Title: HBS1-like protein (Hbs1l) in Rattus norvegicus

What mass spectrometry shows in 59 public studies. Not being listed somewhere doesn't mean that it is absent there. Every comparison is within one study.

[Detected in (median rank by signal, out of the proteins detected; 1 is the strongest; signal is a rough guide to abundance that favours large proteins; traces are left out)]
* spermatids: no. 850 of 4200 (1 study)
* frontal cortex: no. 1100 of 6700 (1 study)
* spermatocytes: no. 1100 of 4300 (1 study)
* neurointermediate lobe of pituitary: no. 1400 of 7400 (2 studies, 1300 to 1600)
* submandibular gland: no. 1200 of 4700 (1 study)
* right ventricle: no. 1300 of 5300 (1 study)
* left ventricle: no. 1400 of 5400 (1 study)
* heart left ventricle: no. 1100 of 3300 (4 studies, 970 to 1400)
* lateral septum: no. 1200 of 3800 (1 study)
* testis: no. 1100 of 2900 (3 studies, 840 to 1600)
* INS-1 cells: no. 1400 of 5000 (1 study)
* right atrium: no. 1600 of 5700 (1 study)
* primitive heart tube: no. 1800 of 7100 (1 study)
* left atrium: no. 1700 of 5600 (1 study)
* INS-1 832/13 cells: no. 1300 of 3200 (1 study)
* heart primordium: no. 2000 of 7200 (1 study)
* heart: no. 1600 of 4300 (8 studies, middle half 1200 to 2100)
* INS-1E cells: no. 2000 of 6300 (2 studies, 1700 to 2300)
* cardiomyocytes: no. 1700 of 4000 (3 studies, 1300 to 2500)
* spinal cord: no. 2000 of 5500 (4 studies, 1900 to 3500)
* trigeminal ganglion: no. 1900 of 4800 (1 study)
* brain: no. 1700 of 3400 (2 studies, 1500 to 1800)
* spleen: no. 1500 of 2600 (1 study)
* cortical neurons: no. 2000 of 4700 (1 study)
* medial prefrontal cortex: no. 2100 of 4500 (1 study)
* PC12 cells: no. 1900 of 3600 (3 studies, 800 to 2000)
* cardiac fibroblasts: no. 1700 of 2800 (1 study)
* cultured neuronal cells: no. 2600 of 6300 (1 study)
* NR8383 cells: no. 2500 of 6000 (1 study)
* nucleus accumbens: no. 2500 of 5900 (2 studies, 2300 to 2700)
* skeletal muscle: no. 1700 of 2600 (2 studies, 960 to 2400)
* kidney: no. 2200 of 4000 (4 studies, 1500 to 3400)
* thymus: no. 2200 of 3800 (1 study)
* Sertoli cells: no. 2400 of 4400 (1 study)
* cerebellar white matter: no. 2500 of 4900 (1 study)
* hippocampus: no. 2800 of 5600 (5 studies, 1300 to 3400)
* liver: no. 2200 of 3300 (6 studies, 1300 to 2900)
* glomerulus: no. 3000 of 6200 (1 study)
* kidney tubules: no. 3000 of 5900 (1 study)
* lung: no. 2900 of 5100 (3 studies, 1500 to 3700)
* astrocytes: no. 2400 of 3700 (1 study)
* prostate: no. 2600 of 3900 (1 study)
* medial amygdala: no. 3000 of 4500 (1 study)
* cerebellum molecular layer: no. 3200 of 5100 (1 study)
* bone marrow mesenchymal stromal cells: no. 4900 of 7300 (1 study)

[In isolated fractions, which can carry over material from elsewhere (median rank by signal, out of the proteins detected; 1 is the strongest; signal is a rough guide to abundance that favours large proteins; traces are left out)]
* INS-1E cells, cytoplasm: no. 1200 of 6800 (1 study)
* frontal cortex, synaptosomes: no. 1400 of 6700 (1 study)
* L6 myoblasts, membranes: no. 1600 of 6200 (1 study)

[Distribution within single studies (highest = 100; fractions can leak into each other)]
* testis 100, skeletal muscle 59, heart 55, brain 38, down to lung 26
* testis 100, kidney 50, skeletal muscle 42, lung 40
* fractions of INS-1E cells: cytoplasm 100, whole 35, membranes 18, nucleus 7

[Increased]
* membrane-enriched fraction of rat L6 myoblast cell line differentiated into myotubes | 7-day myotubes vs undifferentiated myoblasts | 1.5× (n=3)

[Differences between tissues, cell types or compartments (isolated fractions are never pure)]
* Rattus norvegicus INS-1E cells | cytoplasm vs total lysate | 2.1× higher (n=3)
* Rattus norvegicus INS-1E cells | membrane fraction vs total lysate | 2.3× lower (n=3)
* Rattus norvegicus INS-1E cells | nucleus vs total lysate | 5.4× lower (n=3)
* heart tissue of rats | left atrium vs left ventricle | 1.5× lower (n=3)
* heart tissue of rats | right atrium vs right ventricle | 1.6× lower (n=3)
* Rattus norvegicus | testis vs liver, both fresh frozen | 2.8× higher (n=4)
* Rattus norvegicus | testis vs kidney | 2× higher (n=4)